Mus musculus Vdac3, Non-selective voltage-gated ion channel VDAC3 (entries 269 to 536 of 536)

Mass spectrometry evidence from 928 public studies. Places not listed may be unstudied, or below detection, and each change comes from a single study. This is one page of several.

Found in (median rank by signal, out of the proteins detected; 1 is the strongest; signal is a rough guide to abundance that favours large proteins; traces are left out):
- mIMCD-3 cells  #810 of 5100 (2 studies, 750 to 870)
- prostate  #630 of 3100 (2 studies, 600 to 660)
- peritoneal mast cells  #780 of 4700 (1 study)
- B16 cells  #860 of 5600 (1 study)
- pancreatic cancer cells  #980 of 7100 (1 study)
- bone marrow-derived macrophages (Mus musculus with Mycobacterium avium)  #550 of 2100 (1 study)
- LSK hematopoietic stem and progenitor cells  #470 of 1500 (1 study)
- carotid artery  #210 of 300 (1 study)
- AML cells  #900 of 5600 (1 study)
- dorsal root ganglion macrophages  #520 of 1900 (1 study)
- saliva  #630 of 2700 (1 study)
- nucleus pulposus  #790 of 4300 (1 study)
- immortalized bone marrow-derived macrophages  #800 of 4300 (4 studies, 470 to 2300)
- cardiac endothelial cells  #570 of 2100 (1 study)
- epididymal white adipose tissue  #850 of 4800 (5 studies, 280 to 1400)
- gastruloids  #880 of 5000 (1 study)
- pancreatic cancer organoids  #880 of 5100 (1 study)
- colon secretory progenitor cells  #420 of 1100 (1 study)
- cornea  #420 of 1100 (1 study)
- small intestine  #960 of 6000 (2 studies, 720 to 1200)
- bone marrow monocytes  #800 of 4100 (1 study)
- bone marrow neutrophils  #800 of 4000 (3 studies, 260 to 1800)
- colon tuft cells  #370 of 830 (1 study)
- mast cells  #1000 of 6600 (1 study)
- back skin  #780 of 3600 (1 study)
- colon crypt stem cells  #520 of 1600 (1 study)
- monocytic MDSCs  #570 of 1900 (1 study)
- Hoxb8-FL cells  #690 of 2600 (1 study)
- fibroblasts  #1100 of 6400 (2 studies, 670 to 1500)
- B cells  #1100 of 6000 (3 studies, 830 to 1600)
- immortalized macrophages  #810 of 3400 (2 studies, 660 to 950)
- peritoneal exudate cells  #970 of 4700 (1 study)
- forepaw  #830 of 3500 (1 study)
- embryo head  #1200 of 7400 (1 study)
- blood basophils  #870 of 3700 (1 study)
- synovial fluid cells  #800 of 3100 (1 study)
- skin  #740 of 2600 (4 studies, 560 to 1100)
- visceral adipose tissue  #1200 of 6300 (2 studies, 820 to 1500)
- pancreatic epithelial cells  #1100 of 5400 (1 study)
- embryonic heart ventricle  #340 of 500 (1 study)
- NIH-3T3 cells  #1000 of 4600 (8 studies, middle half 610 to 1500)
- RIL-175 cells  #700 of 1900 (1 study)
- gonadal white adipose tissue  #520 of 1000 (1 study)
- Th2 cells  #1400 of 7200 (2 studies, 420 to 2300)
- lens  #900 of 3100 (2 studies, 470 to 1300)
- ileum  #650 of 1600 (3 studies, 630 to 1100)
- kidney (Mus musculus with Mouse kidney parvovirus)  #750 of 2100 (1 study)
- bEnd.3 cells  #1200 of 5300 (2 studies, 1100 to 1300)
- cecal contents (microbial community with Mus musculus)  #740 of 1800 (1 study)
- hematopoietic stem cells  #690 of 1500 (3 studies, 180 to 710)
- aortic arch  #650 of 1300 (2 studies, 230 to 1100)
- bone marrow stromal cells  #520 of 800 (1 study)
- lung adenocarcinoma cells  #1400 of 5500 (1 study)
- intestinal crypts  #1100 of 3800 (2 studies, 130 to 2200)
- kidney cortex  #780 of 1700 (2 studies, 460 to 1100)
- bone marrow inflammatory monocytes  #1700 of 6700 (1 study)
- lung tumor-derived cells  #880 of 1800 (1 study)
- Th17 cells  #1500 of 4600 (2 studies, 300 to 2700)
- spleen T cells  #1300 of 3300 (1 study)
- kidney tubules  #1800 of 6100 (2 studies, 1600 to 2100)
- kidney medullary cells  #1600 of 4200 (1 study)
- splenic CD4+ T cells  #1000 of 1700 (1 study)
- iKras PDAC cells  #1800 of 5100 (1 study)
- neocortex  #2000 of 5100 (1 study)
- colon (Mus musculus with Citrobacter rodentium)  #1900 of 4700 (1 study)
- C2C12 myoblasts  #1200 of 1700 (1 study)
- lens fiber cells  #1500 of 2400 (1 study)
- MPC3 cells  #1700 of 2500 (1 study)
- induced regulatory T cells  #2300 of 3800 (1 study)
- midbrain  #2700 of 5100 (1 study)
- Paneth cells (Mus musculus with Salmonella enterica)  #3000 of 4600 (1 study)
- Paneth cells  #3100 of 4600 (1 study)

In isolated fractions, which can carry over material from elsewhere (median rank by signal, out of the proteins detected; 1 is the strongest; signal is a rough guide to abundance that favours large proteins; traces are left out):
- B16-F10 cells, protein aggregates  #9 of 1400 (1 study)
- C2C12 cells, nucleus  #27 of 5800 (1 study)
- testis, extracellular vesicles  #10 of 500 (1 study)
- heart, decellularized extracellular matrix  #23 of 2600 (1 study)
- hippocampus, autophagic vesicles  #23 of 1800 (1 study)
- brain and spinal cord, myelin  #41 of 4400 (1 study)
- brain, synaptic vesicles  #37 of 3100 (1 study)
- inferior colliculus, synaptosome-enriched P2 fraction  #46 of 4700 (1 study)
- striatum, synaptosomes  #66 of 7800 (1 study)
- retina, membranes  #46 of 2600 (2 studies, 39 to 52)
- prefrontal cortex, synaptic membranes  #49 of 3100 (1 study)
- heart, membranes  #84 of 3800 (2 studies, 75 to 93)
- brain, membranes  #93 of 3900 (3 studies, 47 to 220)
- cerebral cortex, synaptosomes  #130 of 6400 (2 studies, 110 to 140)
- striatum, synaptic membranes  #81 of 2700 (2 studies, 24 to 140)
- cerebellum, synaptic membranes  #87 of 3000 (1 study)
- hippocampus, P2 membrane fraction  #97 of 2900 (1 study)
- striatum, synaptic mitochondria  #58 of 1000 (1 study)
- spleen, integral membranes  #86 of 2200 (1 study)
- hippocampus, plaque penumbra 1  #38 of 360 (1 study)
- brain microvessels, microvascular fragments  #190 of 9100 (1 study)
- hippocampus, senile plaques  #33 of 250 (1 study)
- striatum synaptosomes, synaptosomes  #110 of 2500 (1 study)
- frontal cortex, synaptosomes  #120 of 3000 (1 study)
- brain, mitochondria  #110 of 2400 (3 studies, 100 to 150)
- skeletal muscle, soluble fraction  #140 of 3100 (1 study)
- skeletal muscle, insoluble fraction  #100 of 1800 (1 study)
- synaptosomes  #120 of 2300 (2 studies, 110 to 130)
- GT1-7 cells, light organelle pellet  #150 of 3500 (1 study)
- hippocampus, plaque penumbra 2  #53 of 440 (1 study)
- cerebral cortex, synaptic fraction  #110 of 1700 (1 study)
- hippocampus, synaptic membranes  #140 of 2900 (1 study)
- skeletal muscle, integral membranes  #89 of 1100 (1 study)
- heart, integral membranes  #91 of 1100 (1 study)
- spinal cord, insoluble fraction  #170 of 3800 (1 study)
- kidney tubular epithelial cells, mitochondria  #100 of 1400 (1 study)
- brown adipocytes, mitochondria  #160 of 3200 (1 study)
- skeletal muscle, mitochondria  #71 of 580 (3 studies, 41 to 76)
- heart left ventricle, soluble fraction  #190 of 3800 (1 study)
- hippocampus, synaptosomes  #190 of 3900 (6 studies, 76 to 320)
- cortical neuron soma, soma  #240 of 5800 (1 study)
- GT1-7 cells, mitochondria  #190 of 3400 (1 study)
- gastrocnemius muscle, soluble fraction  #210 of 4300 (1 study)
- brain, synaptosomes  #140 of 1800 (1 study)
- Neuro-2a cells, insoluble fraction  #93 of 800 (1 study)
- pancreas, extracellular matrix-enriched fraction  #120 of 1200 (1 study)
- cerebral cortex, synaptic membranes  #120 of 1100 (1 study)
- bone marrow, membranes  #330 of 8500 (1 study)
- pachytene/diplotene/diakinesis spermatocytes, chromatin  #170 of 2000 (1 study)
- 4T1 cells, big extracellular vesicles  #93 of 620 (1 study)
- kidney, extracted fraction  #190 of 2300 (1 study)
- heart, mitochondria  #130 of 990 (14 studies, middle half 120 to 150)
- neocortex, polysomes  #180 of 2000 (1 study)
- skeletal muscle, myofibrillar fraction  #140 of 1100 (1 study)
- striatum, extracellular vesicles  #130 of 790 (1 study)
- kidney, mitochondria  #180 of 1600 (1 study)
- forebrain, integral membranes  #210 of 1900 (1 study)
- induced regulatory T cells, cell surface  #230 of 2400 (1 study)
- cerebral cortex, cytosol  #440 of 8200 (1 study)
- splenic dendritic cells, intracellular compartment  #190 of 1500 (1 study)
- hippocampus, FACS-sorted mossy fiber synaptosomes  #240 of 2400 (1 study)
- retina photoreceptor segments, photoreceptor segments  #280 of 3000 (1 study)
- brain, amyloid plaques  #130 of 610 (1 study)
- brown adipose tissue, mitochondria  #180 of 1100 (6 studies, 140 to 290)
- embryonic stem cells, nucleus  #440 of 6700 (1 study)
- embryonic stem cells, cell surface  #170 of 1000 (1 study)
- brain, myelin  #140 of 640 (5 studies, 86 to 200)
- sciatic nerve, myelin  #170 of 1000 (1 study)
- urinary bladder, integral membranes  #240 of 1800 (1 study)
- cerebral cortex, synaptoneurosomes  #420 of 5500 (2 studies, 370 to 480)
- pluripotent stem cells, chromatin  #430 of 5600 (1 study)
- lung, integral membranes  #280 of 2200 (1 study)
- striatum, crude synaptosomes  #170 of 830 (1 study)
- liver, mitochondria  #280 of 1900 (6 studies, 180 to 450)
- kidney, integral membranes  #280 of 1700 (1 study)
- brain, synaptoneurosomes  #440 of 4300 (1 study)
- splenic dendritic cells, plasma membrane  #250 of 1400 (1 study)
- brain, extracellular vesicles  #280 of 1700 (4 studies, 77 to 350)
- cerebellar neurons, axons  #230 of 1100 (1 study)
- neocortex, 80S ribosomes  #340 of 2200 (1 study)
- lung, insoluble fraction  #320 of 2000 (1 study)
- liver, membranes  #440 of 3500 (1 study)
- embryonic fibroblasts, chromatin gradient fraction 4  #330 of 1900 (1 study)
- stem cells, chromatin  #510 of 4300 (1 study)
- cortical neurons, membranes  #350 of 1900 (1 study)
- skeletal muscle, cytosol  #310 of 1500 (1 study)
- pancreas, soluble fraction  #510 of 4000 (1 study)
- Neuro-2a cells, soluble fraction  #290 of 1300 (1 study)
- cortical neurons, axons  #280 of 1100 (1 study)
- cortical neuron neurites, neurites  #570 of 4500 (1 study)
- intestine, integral membranes  #380 of 1900 (1 study)
- embryonic fibroblasts, chromatin gradient fraction 2  #390 of 1900 (1 study)
- gonadal white adipocytes, culture medium  #780 of 6900 (1 study)
- embryonic fibroblasts, membranes  #570 of 3700 (1 study)
- small intestinal epithelial cells, membranes  #750 of 6400 (1 study)
- E0771 LM2 cells, plasma membrane  #560 of 3300 (1 study)
- mesothelial cells, membranes  #740 of 6000 (1 study)
- liver, cytoplasm  #790 of 6600 (1 study)
- intestinal organoids, mitochondria  #510 of 2700 (1 study)
- iKras PDAC cells, OOPS organic phase  #550 of 2800 (1 study)
- primary hepatocytes, insoluble fraction  #530 of 2200 (1 study)
- adipocytes, extracellular vesicles  #520 of 1800 (1 study)
- lung, nuclear extract  #1100 of 7400 (1 study)
- RAW264.7 cells, phagosomes  #680 of 2800 (1 study)
- tail tendon, soluble fraction  #660 of 2600 (1 study)
- bone marrow-derived macrophages, phagosomes  #610 of 2100 (1 study)
- brain, pericentric heterochromatin  #710 of 2800 (1 study)
- embryonic stem cells, mitotic chromosomes  #770 of 3100 (1 study)
- hepatic stellate cells, membranes  #870 of 3900 (1 study)
- hippocampus, cytosol  #1300 of 7800 (1 study)
- retina outer nuclear layer, outer nuclear layer  #850 of 3200 (1 study)
- C2C12 cells, cytoplasm  #1300 of 6900 (1 study)
- liver, nuclear extract  #1500 of 6500 (1 study)
- small intestinal epithelial cells, cytosol  #1500 of 4900 (1 study)
- kidney, nuclear extract  #2100 of 7200 (1 study)

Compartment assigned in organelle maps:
- mitochondrion  cortical neurons, liver, E14TG2a cells, RAW264.7 cells

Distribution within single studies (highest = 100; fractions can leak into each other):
- kidney 100, lung 80, thymus 30, spleen 29
- brain 100, kidney 51, liver 41
- heart 100, skeletal muscle 95, brain 78, stomach 33, down to small intestine 8
- dorsal spinal cord 100, dorsal root ganglion 28, paw skin 18, sciatic nerve 16
- retina 100, cone photoreceptors 68, rod photoreceptors 13
- fractions of 4T1 cells: motile vesicles 100, blebbisomes 46, 2800 g pellet 41, large extracellular vesicles 9, down to small extracellular vesicles 1

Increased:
- mTOR inhibitor (2 days) vs normal E4.5 — single pre-implantation mouse embryos — 2.5× (n=5)
- mTOR inhibitor (5 days) vs normal E4.5 — single pre-implantation mouse embryos — 2.1× (n=4)
- 4 weeks vs 1 week of age — brain of C57BL/6J mice — 1.7× (n=9)
- Pex2 knockout vs control — cerebral cortex of 10-day-old mice — 2× (n=5)
- CYLD-deficient vs wild-type, day 3 of reprogramming — mouse embryonic fibroblasts and early iPSC colonies during reprogramming with Yamanaka factors — 1.7× (n=3)
- 72 h vs 0 h — mouse embryonic stem cell-derived gastruloids — 1.9× (n=3)
- 96 h vs 0 h — mouse embryonic stem cell-derived gastruloids — 1.7× (n=3)
- 120 h vs 0 h — mouse embryonic stem cell-derived gastruloids — 1.8× (n=3)
- Ssbp1 knockout vs control — ultrapure mitochondria isolated from hearts of 17-week-old mice — 1.6× (n=5)
- day 4 neutrophils vs day 0 progenitors, control cells — neutrophils differentiated from mouse Hoxb8 cells for 4 days vs mouse Hoxb8 cell-derived progenitors, before differentiation — 1.8× (n=3)
- 4 weeks vs 1 week of age — kidney of C57BL/6J mice — 1.8× (n=10)
- IMT vs vehicle, both on a high-fat diet — liver tissue of adult male C57BL/6N mice on a high-fat diet — 1.6× (n=3)
- IMT vs vehicle, both on a chow diet — ultrapure mitochondria isolated from liver of adult male C57BL/6N mice on a chow diet — 1.6× (n=3)
- IMT vs vehicle, both on a high-fat diet — ultrapure mitochondria isolated from liver of adult male C57BL/6N mice on a high-fat diet — 1.7× (n=3)
- liver-specific Lonp1 knockout vs wild type — liver of mice — 2.2× (n=3)
- 24 h 2D culture of primary hepatocytes vs whole liver — primary hepatocytes isolated from liver of adult male C57BL/6NTac mice and 2D-cultured vs liver of adult male C57BL/6NTac mice — 2.1× (n=8)
- zygotene vs leptotene spermatocytes — sorted male germ cells from mouse testis — 1.7× (n=3)
- cold (5 °C) vs thermoneutral (30 °C), 3 weeks — subcutaneous white adipose tissue of male C57BL/6J mice — 1.7× (n=5)

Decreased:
- activated vs naive — primary B cells from mouse lymph nodes — 1.9× (n=3)
- TLR9 ligand added vs none, in Rock1 knockout B cells stimulated with anti-IgM and anti-CD40 — splenic CD23+ B cells from mice, purified and stimulated in vitro — 1.4× (n=4)
- anti-CD40 + IL-4 (40 h) vs naive — B cells purified from lymph nodes of adult C57BL/6 mice — 2× (n=3)
- anti-IgM + anti-CD40 + IL-4 (40 h) vs naive — B cells purified from lymph nodes of adult C57BL/6 mice — 1.6× (n=3)
- anti-IgM + IL-4 (40 h) vs naive — B cells purified from lymph nodes of adult C57BL/6 mice — 2.1× (n=3)
- FOXO inhibitor vs none, both under mTOR inhibitor for 2 days — single pre-implantation mouse embryos — 1.7× (n=5)
- CPT1 inhibitor vs none, both under mTOR inhibitor for 2 days — single pre-implantation mouse embryos — 2.4× (n=5)
- FOXO inhibitor vs none, both with L-carnitine under mTOR inhibitor for 2 days — single pre-implantation mouse embryos — 2× (n=4)
- Cct8 knockout vs wild type, resting — naive CD4 T cells sorted from lymph nodes of mice — 2× (n=3)
- wild-type C. rodentium-attached cells (6 dpi) vs uninfected — EpCAM+ colonic epithelial cells sorted from distal colon of C57BL/6 mice — 2.2× (n=3)
- CRM12 C. rodentium-attached cells (6 dpi) vs uninfected — EpCAM+ colonic epithelial cells sorted from distal colon of C57BL/6 mice — 1.9× (n=3)
- Usp30 knockout vs wild type, IL-2 maintained — in vitro activated cytotoxic T lymphocytes from mouse, maintained in IL-2 — 1.9× (n=4)
- Usp30 knockout vs wild type, both restimulated with anti-CD3 for 4.5 h — in vitro activated cytotoxic T lymphocytes from mouse, maintained in IL-2 — 2.1× (n=4)
- Usp30 knockout vs wild type, both restimulated with anti-CD3 for 4.5 h plus cycloheximide — in vitro activated cytotoxic T lymphocytes from mouse, maintained in IL-2 — 2.3× (n=4)
- day 3 vs day 0 of reprogramming, wild-type — mouse embryonic fibroblasts and early iPSC colonies during reprogramming with Yamanaka factors — 1.8× (n=3)
- day 3 vs day 0 of reprogramming, CYLD-deficient — mouse embryonic fibroblasts and early iPSC colonies during reprogramming with Yamanaka factors — 1.5× (n=3)
- RAPIDASH eluate vs sucrose cushion pellet — ribosome-associated proteins enriched by RAPIDASH from mouse E14 embryonic stem cells vs ribosome-containing sucrose cushion pellet from mouse E14 embryonic stem cells — 1.5× (n=3)
- epiblast-like cells (48 h differentiation) vs naive embryonic stem cells, both wild type — epiblast-like cells differentiated for 48 h from mouse J1 embryonic stem cells vs naive mouse J1 embryonic stem cells cultured in 2i/LIF — 1.7× (n=3)
- Bud23 knockout (Mck-Cre) vs Cre-negative littermate control — hearts of 26-day-old Bud23 fl/fl mice — 1.5× (n=3)
- Rbm20 P635L knock-in vs wild type — NP-40 soluble fraction of left ventricles of 14-17 week old mice — 1.9× (n=6)
- Rbm20 R636Q knock-in vs wild type — NP-40 soluble fraction of left ventricles of 14-17 week old mice — 2× (n=6)
- LPS (6 h) vs untreated — immortalized mouse macrophages (wild type) — 2.1× (n=3)
- LPS (24 h) vs untreated — immortalized mouse macrophages (wild type) — 2× (n=3)
- LPS (6 h) vs untreated, in MARCKS knockout cells — immortalized mouse macrophages with CRISPR MARCKS knockout — 2.3× (n=3)
- LPS (24 h) vs untreated, in MARCKS knockout cells — immortalized mouse macrophages with CRISPR MARCKS knockout — 2× (n=3)
- wild-type Citrobacter rodentium infection vs uninfected — intestinal epithelial cells isolated from the colon of mice — 1.6× (n=2)
- unilateral ureteral obstruction vs sham operation — kidney of adult mice — 1.5× (n=5)
- lean-mouse adipocyte EVs (ultracentrifugation) vs vehicle — SILAC heavy-labelled mouse MIN6 insulinoma cells — 1.8× (n=4)
- 4F mini-oocytes (day 21) vs in vivo fully grown oocytes — oocyte-like cells (mini-oocytes) induced in culture from mouse embryonic stem cells vs fully grown oocytes collected from ovaries of mice — 3.5× (n=3)
- 8F mini-oocytes (day 21) vs in vivo fully grown oocytes — oocyte-like cells (mini-oocytes) induced in culture from mouse embryonic stem cells vs fully grown oocytes collected from ovaries of mice — 2.9× (n=3)
- Pkp2 conditional knockout vs control — right ventricle of mice — 1.7× (n=5)
- smooth muscle-specific LRP1 knockout vs wild type — superior mesenteric artery of 14-week-old mice — 1.9× (n=4)
- female vs male, in young mice — tear fluid of C57BL/6 mice — 1.7× (n=9)

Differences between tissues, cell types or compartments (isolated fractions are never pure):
- big EVs vs small EVs — Mus musculus 4T1 cells — 29× higher (n=3)
- MoVes vs small EVs — extracellular vesicles from mouse 4T1 breast cancer cells — 250× higher (n=3)
- MoVes vs large EVs — extracellular vesicles from mouse 4T1 breast cancer cells — 9× higher (n=3)
- dorsal spinal cord vs dorsal root ganglia — Mus musculus — 3.3× higher (n=6)
- RFP-positive vs reporter-negative cells — FACS-sorted cells from mouse embryonic stem cell-derived gastruloids — 1.6× higher (n=3)
- heart vs skeletal muscle mitochondria, fed — Mus musculus mitochondria — 2.7× lower (n=5)
- kidney vs brain — Mus musculus — 2× lower (n=2)
- kidney vs liver, ZT4 — Mus musculus nuclear extract — 1.6× lower (n=3)
- liver vs heart — Mus musculus mitochondria — 190× higher (n=5)
- liver vs brain — Mus musculus — 2.5× lower (n=2)
- lung vs liver, ZT7 — Mus musculus nuclear extract — 3.1× higher (n=3)
- nucleus vs whole cell input — mouse neural stem cells — 1.9× lower (n=4)
- sorted mast cells vs total peritoneal exudate cells — Mus musculus — 1.6× higher (n=6)
- podocytes vs endothelial cells — Mus musculus — 1.6× lower (n=5)
- outer nuclear layer vs photoreceptor segments, in control mice — Mus musculus — 4.8× lower (n=6)
- epithelial cell-enriched fraction vs whole jejunum tissue — Mus musculus — 1.5× higher (n=9)
- TIS vs parental cell lysate — Mus musculus T-cell blasts — 4.3× lower (n=3)
- exosomes vs parental cell lysate — Mus musculus T-cell blasts — 30× lower (n=3)
- TIS vs parental cell lysate — Mus musculus T-cell blasts — 3.4× lower (n=3)
- exosomes vs parental cell lysate — Mus musculus T-cell blasts — 4.3× lower (n=3)

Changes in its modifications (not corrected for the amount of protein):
- K163 lactylation (Q60931): controlled cortical impact vs sham — cortex of mice — 1.8× lower (n=5)
- T4 phosphorylation (Q60931): EPO vs untreated, wild-type JAK2 — mouse Ba/F3 pro-B cells expressing JAK2 — 6.1× lower (n=4)
- T4 phosphorylation (Q60931): ruxolitinib and EPO vs EPO alone, wild-type JAK2 — mouse Ba/F3 pro-B cells expressing JAK2 — 6.4× higher (n=4)